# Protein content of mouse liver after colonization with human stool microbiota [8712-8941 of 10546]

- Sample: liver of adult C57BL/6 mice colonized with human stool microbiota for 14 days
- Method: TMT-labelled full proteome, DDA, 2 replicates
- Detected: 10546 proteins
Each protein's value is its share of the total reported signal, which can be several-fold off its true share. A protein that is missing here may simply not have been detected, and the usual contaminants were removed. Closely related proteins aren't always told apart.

Solute carrier family 49 member 4 (Slc49a4): 2 ppm; Neugrin (Ngrn): 2 ppm; Leucine rich adaptor protein 1 (Lurap1): 2 ppm; Extracellular matrix organizing protein FRAS1 (Fras1): 2 ppm; Long-chain fatty acid transport protein 3 (Slc27a3): 2 ppm; H-2 class II histocompatibility antigen, E-Q beta chain (P20040): 2 ppm; Zinc finger TRAF-type-containing protein 1 (Zftraf1): 2 ppm; Phosphatidylinositol-4-phosphate 3-kinase catalytic subunit type 2 beta (Pik3c2b): 2 ppm; Rho-related GTP-binding protein RhoU (Rhou): 2 ppm; WD repeat-containing protein WRAP73 (Wrap73): 2 ppm; Sodium channel and clathrin linker 1 (Sclt1): 2 ppm; Cerebellin-2 (Cbln2): 2 ppm; Rho guanine nucleotide exchange factor 4 (Arhgef4): 2 ppm; N-acyl-phosphatidylethanolamine-hydrolyzing phospholipase D (Napepld): 2 ppm.
REST corepressor 3 (Rcor3): 1.9 ppm; Tubulinyl-Tyr carboxypeptidase 1 (Vash1): 1.9 ppm; Golgi membrane protein 1 (Golm1): 1.9 ppm; CASP8 and FADD-like apoptosis regulator (Cflar): 1.9 ppm; Immunoglobulin kappa chain variable 8-30 (Igkv8-30): 1.9 ppm; Ubiquitin carboxyl-terminal hydrolase 12 (Usp12): 1.9 ppm; Transmembrane protein 185B (Tmem185b): 1.9 ppm; RelA-associated inhibitor (Ppp1r13l): 1.9 ppm; Zinc finger FYVE domain-containing protein 21 (Zfyve21): 1.9 ppm; Serine/threonine-protein kinase WNK3 (Wnk3): 1.9 ppm; Glia maturation factor gamma (Gmfg): 1.9 ppm; Glutamate receptor ionotropic, NMDA 3A (Grin3a): 1.9 ppm; Slit homolog 3 protein (Slit3): 1.9 ppm; Cerebellin-3 (Cbln3): 1.9 ppm.
Voltage-gated inwardly rectifying potassium channel KCNH2 (Kcnh2): 1.9 ppm; Regulatory factor X-associated protein (Rfxap): 1.9 ppm; Ribonuclease H2 subunit A (Rnaseh2a): 1.9 ppm; Solute carrier family 22 member 17 (Slc22a17): 1.9 ppm; Adhesion G protein-coupled receptor A3 (Adgra3): 1.9 ppm; Coiled-coil domain-containing protein 85B (Ccdc85b): 1.9 ppm; Stathmin-4 (Stmn4): 1.9 ppm; Autism susceptibility gene 2 protein homolog (Auts2): 1.9 ppm; Coiled-coil domain-containing 149 (Ccdc149): 1.9 ppm; E2F-associated phosphoprotein (Eapp): 1.9 ppm; Roundabout homolog 4 (Robo4): 1.9 ppm; Polyamine-transporting ATPase 13A2 (Atp13a2): 1.9 ppm; E3 ubiquitin-protein ligase TRIM13 (Trim13): 1.9 ppm; Transmembrane protein 88 (Tmem88): 1.9 ppm.
Ski oncogene (Ski): 1.9 ppm; Transmembrane prolyl 4-hydroxylase (P4htm): 1.9 ppm; Serine/threonine-protein kinase DCLK3 (Dclk3): 1.9 ppm; RAB6A-GEF complex partner protein 2 (Rgp1): 1.9 ppm; Serine/threonine-protein kinase Nek6 (Nek6): 1.9 ppm; DNA-3-methyladenine glycosylase (Mpg): 1.9 ppm; E3 ubiquitin-protein ligase RNF130 (Rnf130): 1.9 ppm; NGFI-A-binding protein 1 (Nab1): 1.9 ppm; E3 ubiquitin-protein ligase TRIM11 (Trim11): 1.9 ppm; Collagen alpha-1(III) chain (Col3a1): 1.9 ppm; tRNA pseudouridine(38/39) synthase (Pus3): 1.9 ppm; Centrosomal protein of 126 kDa (Cep126): 1.9 ppm; Dol-P-Man:Man(7)GlcNAc(2)-PP-Dol alpha-1,6-mannosyltransferase (Alg12): 1.9 ppm; LON peptidase N-terminal domain and ring finger 2 (Lonrf2): 1.9 ppm.
Fasciculation and elongation protein zeta-1 (Fez1): 1.9 ppm; BTB/POZ domain-containing protein KCTD1 (Kctd1): 1.9 ppm; Histidine protein methyltransferase 1 homolog (Mettl18): 1.9 ppm; Intraflagellar transport protein 46 homolog (Ift46): 1.9 ppm; Tyrosine-protein kinase receptor Tie-1 (Tie1): 1.9 ppm; Interferon gamma receptor 1 (Ifngr1): 1.9 ppm; NIPA-like protein 3 (Nipal3): 1.9 ppm; G patch domain-containing protein 2 (Gpatch2): 1.9 ppm; Bcl2-associated agonist of cell death (Bad): 1.9 ppm; JmjC domain-containing protein 8 (Jmjd8): 1.9 ppm; Dapper homolog 2 (Dact2): 1.9 ppm; E3 ubiquitin-protein ligase TRIM37 (Trim37): 1.9 ppm; Ankyrin repeat domain-containing protein 49 (Ankrd49): 1.9 ppm; Guided entry of tail-anchored proteins factor 1 (Get1): 1.9 ppm.
Serine/threonine-protein kinase 35 (Stk35): 1.9 ppm; Caspase activity and apoptosis inhibitor 1 (Caap1): 1.9 ppm; Gamma-aminobutyric acid receptor subunit alpha-6 (Gabra6): 1.9 ppm; Chromodomain Y-like protein 2 (Cdyl2): 1.9 ppm; Torsin-3A (Tor3a): 1.9 ppm; Serum amyloid A-1 protein (Saa1): 1.9 ppm; Insulin-like growth factor-binding protein 6 (Igfbp6): 1.9 ppm; Protein phosphatase 1 regulatory subunit 3G (Ppp1r3g): 1.9 ppm; Extracellular sulfatase Sulf-1 (Sulf1): 1.9 ppm; von Willebrand factor A domain-containing protein 1 (Vwa1): 1.9 ppm; Dopamine beta-hydroxylase (Dbh): 1.9 ppm; Glutathione peroxidase 6 (Gpx6): 1.9 ppm; Phosphatidylcholine:ceramide cholinephosphotransferase 1 (Sgms1): 1.9 ppm; Nuclear receptor coactivator 6 (Ncoa6): 1.9 ppm.
Interferon regulatory factor 9 (Irf9): 1.9 ppm; Condensin complex subunit 1 (Ncapd2): 1.9 ppm; Tomoregulin-2 (Tmeff2): 1.9 ppm; tRNA (guanine-N(7)-)-methyltransferase non-catalytic subunit WDR4 (Wdr4): 1.9 ppm; Glycerol kinase 5 (Gk5): 1.8 ppm; Capping protein, Arp2/3 and myosin-I linker protein 3 (Carmil3): 1.8 ppm; Leucine-rich repeat and immunoglobulin-like domain-containing nogo receptor-interacting protein 3 (Lingo3): 1.8 ppm; Unconventional myosin-Ig (Myo1g): 1.8 ppm; Harmonin-binding protein USHBP1 (Ushbp1): 1.8 ppm; Equilibrative nucleobase transporter 1 (Slc43a3): 1.8 ppm; Ras-related protein Rab-37 (Rab37): 1.8 ppm; Zinc finger protein 131 (Znf131): 1.8 ppm; Protocadherin beta-14 (Pcdhb14): 1.8 ppm; Zinc finger protein 644 (Zfp644): 1.8 ppm.
Torsin-2A (Tor2a): 1.8 ppm; Protein BANP (Banp): 1.8 ppm; Diacylglycerol kinase alpha (Dgka): 1.8 ppm; Cyclin-dependent kinase 8 (Cdk8): 1.8 ppm; Mitoguardin 1 (Miga1): 1.8 ppm; S-adenosylmethionine decarboxylase proenzyme 2 (Amd2): 1.8 ppm; 5-taurinomethyluridine-[tRNA] synthase subunit GTPB3, mitochondrial (Gtpbp3): 1.8 ppm; PGAP2-interacting protein (Cwh43): 1.8 ppm; Ubiquinol-cytochrome c reductase complex assembly factor 4 (Uqcc4): 1.8 ppm; Proteasome assembly chaperone 4 (Psmg4): 1.8 ppm; Synaptotagmin-6 (Syt6): 1.8 ppm; Lysoplasmalogenase TMEM86A (Tmem86a): 1.8 ppm; Cytochrome c, testis-specific (Cyct): 1.8 ppm; Mirror-image polydactyly gene 1 protein homolog (Mipol1): 1.8 ppm.
Ephrin type-A receptor 7 (Epha7): 1.8 ppm; E3 ubiquitin-protein ligase Rnf220 (Rnf220): 1.8 ppm; Methyl-CpG-binding domain protein 1 (Mbd1): 1.8 ppm; Alpha-N-acetylneuraminate alpha-2,8-sialyltransferase ST8SIA3 (St8sia3): 1.8 ppm; All trans-polyprenyl-diphosphate synthase PDSS1 (Pdss1): 1.8 ppm; Axin-1 (Axin1): 1.8 ppm; Mitochondrial dynamics protein MID49 (Mief2): 1.8 ppm; Transcriptional regulator ERG (Erg): 1.8 ppm; Anaphase-promoting complex subunit 10 (Anapc10): 1.8 ppm; Syntabulin (Sybu): 1.8 ppm; PTB domain-containing engulfment adapter protein 1 (Gulp1): 1.8 ppm; Tyrosyl-DNA phosphodiesterase 2 (Tdp2): 1.8 ppm; Intraflagellar transport protein 57 homolog (Ift57): 1.8 ppm; Sulfiredoxin-1 (Srxn1): 1.8 ppm.
Protein O-mannose kinase (Pomk): 1.8 ppm; Intraflagellar transport protein 88 homolog (Ift88): 1.8 ppm; CAAX prenyl protease 2 (Rce1): 1.8 ppm; Zinc finger HIT domain-containing protein 2 (Znhit2): 1.8 ppm; H/ACA ribonucleoprotein complex subunit 3 (Nop10): 1.8 ppm; 60S ribosome subunit biogenesis protein NIP7 homolog (Nip7): 1.8 ppm; E3 ubiquitin-protein ligase Trim36 (Trim36): 1.8 ppm; Breast cancer metastasis-suppressor 1-like protein (Brms1l): 1.8 ppm; Lysine-specific demethylase 5B (Kdm5b): 1.8 ppm; F-box/WD repeat-containing protein 1A (Btrc): 1.8 ppm; Polypeptide N-acetylgalactosaminyltransferase 18 (Galnt18): 1.8 ppm; Short transient receptor potential channel 3 (Trpc3): 1.8 ppm; Doublecortin domain-containing protein 2 (Dcdc2): 1.8 ppm; Prepronociceptin (Pnoc): 1.8 ppm.
Protein fem-1 homolog C (Fem1c): 1.8 ppm; Protein fantom (Rpgrip1l): 1.8 ppm; Paired box protein Pax-8 (Pax8): 1.8 ppm; Collagen triple helix repeat-containing protein 1 (Cthrc1): 1.8 ppm; VPS10 domain-containing receptor SorCS1 (Sorcs1): 1.8 ppm; E3 ubiquitin-protein ligase RNF216 (Rnf216): 1.8 ppm; Repulsive guidance molecule A (Rgma): 1.8 ppm; 28S rRNA (cytosine-C(5))-methyltransferase (Nsun5): 1.8 ppm; Proline-rich protein 3 (Prr3): 1.8 ppm; Sphingomyelin synthase-related protein 1 (Samd8): 1.8 ppm; Protoheme IX farnesyltransferase, mitochondrial (Cox10): 1.8 ppm; Chymase (Cma1): 1.8 ppm; EF-hand domain-containing protein D1 (Efhd1): 1.8 ppm; Coiled-coil domain-containing protein 167 (Ccdc167): 1.8 ppm.
E3 ubiquitin-protein ligase RNF6 (Rnf6): 1.8 ppm; Zinc finger E-box-binding homeobox 1 (Zeb1): 1.8 ppm; GSK3B-interacting protein (Gskip): 1.8 ppm; Probable inactive tRNA-specific adenosine deaminase-like protein 3 (Adat3): 1.8 ppm; Transducin-like enhancer protein 4 (Tle4): 1.8 ppm; Transcriptional regulator Kaiso (Zbtb33): 1.8 ppm; SID1 transmembrane family member 1 (Sidt1): 1.8 ppm; BCL2/adenovirus E1B 19 kDa protein-interacting protein 2 (Bnip2): 1.8 ppm; Calcipressin-2 (Rcan2): 1.8 ppm; Bcl-2-related ovarian killer protein (Bok): 1.8 ppm; E3 ubiquitin-protein ligase COP1 (Cop1): 1.8 ppm; Uridine-cytidine kinase 2 (Uck2): 1.8 ppm; Poly(A) RNA polymerase GLD2 (Tent2): 1.8 ppm; Divergent protein kinase domain 1B (Dipk1b): 1.8 ppm.
AN1-type zinc finger protein 5 (Zfand5): 1.8 ppm; Tetraspanin-9 (Tspan9): 1.8 ppm; Serine/threonine-protein phosphatase 2A 55 kDa regulatory subunit B beta isoform (Ppp2r2b): 1.7 ppm; Pseudouridylate synthase PUS7L (Pus7l): 1.7 ppm; Arylsulfatase G (Arsg): 1.7 ppm; Zinc finger protein 865 (Znf865): 1.7 ppm; Cyclic AMP-responsive element-binding protein 3-like protein 3 (Creb3l3): 1.7 ppm; DNA-directed RNA polymerase III subunit RPC7-like (Polr3gl): 1.7 ppm; Nuclear factor of activated T-cells, cytoplasmic 3 (Nfatc3): 1.7 ppm; Retinoic acid receptor responder (tazarotene-induced) 1 (Rarres1): 1.7 ppm; Ceramide synthase 4 (Cers4): 1.7 ppm; MARVEL domain-containing protein 2 (Marveld2): 1.7 ppm; Calcium/calmodulin-dependent protein kinase II inhibitor 2 (Camk2n2): 1.7 ppm; RING finger and transmembrane domain-containing protein 2 (Rnft2): 1.7 ppm.
TGF-beta-activated kinase 1 and MAP3K7-binding protein 3 (Tab3): 1.7 ppm; tRNA-splicing endonuclease subunit Sen54 (Tsen54): 1.7 ppm; Otoferlin (Otof): 1.7 ppm; Phospholipid scramblase 3 (Plscr3): 1.7 ppm; Zinc finger protein 609 (Znf609): 1.7 ppm; CCAAT/enhancer-binding protein beta (Cebpb): 1.7 ppm; Insulin receptor-related protein (Insrr): 1.7 ppm; Palmitoyltransferase ZDHHC18 (Zdhhc18): 1.7 ppm; Protein CREG2 (Creg2): 1.7 ppm; Phosphatidylinositol N-acetylglucosaminyltransferase subunit H (Pigh): 1.7 ppm; DNA polymerase lambda (Poll): 1.7 ppm; Pleckstrin homology domain-containing family M member 1 (Plekhm1): 1.7 ppm; Beta-1,3-galactosyltransferase 6 (B3galt6): 1.7 ppm; Putative nucleotidyltransferase MAB21L1 (Mab21l1): 1.7 ppm.
Leucine-rich repeat transmembrane neuronal protein 3 (Lrrtm3): 1.7 ppm; Calsenilin (Kcnip3): 1.7 ppm; Ras-related protein Rab-25 (Rab25): 1.7 ppm; Endothelial cell-specific chemotaxis regulator (Ecscr): 1.7 ppm; Tubulin--tyrosine ligase (Ttl): 1.7 ppm; Ribosome biogenesis protein NSA2 homolog (Nsa2): 1.7 ppm; Neurotensin/neuromedin N (Nts): 1.7 ppm; Tumor suppressor candidate 2 (Tusc2): 1.7 ppm; 1-phosphatidylinositol 4,5-bisphosphate phosphodiesterase delta-3 (Plcd3): 1.7 ppm; E3 ubiquitin-protein ligase TRIM8 (Trim8): 1.7 ppm; P2R1A-PPP2R2A-interacting phosphatase regulator 1 (Pabir1): 1.7 ppm; Rho GTPase-activating protein 22 (Arhgap22): 1.7 ppm; Annexin A9 (Anxa9): 1.7 ppm; Activin receptor type-1B (Acvr1b): 1.7 ppm.
DNA-directed RNA polymerase III subunit RPC8 (Polr3h): 1.7 ppm; Immunoglobulin superfamily DCC subclass member 4 (Igdcc4): 1.7 ppm; Muscular LMNA-interacting protein (Mlip): 1.7 ppm; Beta/gamma crystallin domain-containing protein 3 (Crybg3): 1.7 ppm; Zinc finger protein 831 (Zfp831): 1.7 ppm; Protein Abitram (Abitram): 1.7 ppm; Paternally-expressed gene 3 protein (Peg3): 1.7 ppm; Transmembrane protein 234 (Tmem234): 1.7 ppm; Lysine-specific demethylase 4A (Kdm4a): 1.7 ppm; Josephin-2 (Josd2): 1.7 ppm; Hypoxia-inducible factor 1-alpha inhibitor (Hif1an): 1.7 ppm; Coilin (Coil): 1.7 ppm; mRNA-decapping enzyme 1B (Dcp1b): 1.7 ppm; DBF4-type zinc finger-containing protein 2 homolog (Zdbf2): 1.7 ppm.
Oncostatin-M-specific receptor subunit beta (Osmr): 1.7 ppm; Mitogen-activated protein kinase kinase kinase 9 (Map3k9): 1.7 ppm; Proprotein convertase subtilisin/kexin type 6 (Pcsk6): 1.7 ppm; Rab proteins geranylgeranyltransferase component A 2 (Chml): 1.7 ppm; MAP kinase-activated protein kinase 5 (Mapkapk5): 1.7 ppm; Peptidyl-prolyl cis-trans isomerase FKBP1B (Fkbp1b): 1.7 ppm.